# FAHFA 38:6

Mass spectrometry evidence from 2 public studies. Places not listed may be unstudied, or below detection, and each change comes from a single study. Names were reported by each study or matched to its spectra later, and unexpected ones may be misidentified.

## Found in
blood plasma (Homo sapiens); 1 study
umbilical cord blood plasma (Homo sapiens); 1 study
cord blood plasma (Homo sapiens); 1 study
blood plasma (Rattus norvegicus); 1 study

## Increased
maternal blood plasma from pregnant women; delivery vs first trimester: 2.5× (n=56)
plasma of pregnant women; delivery vs first trimester: 2.7× (n=44)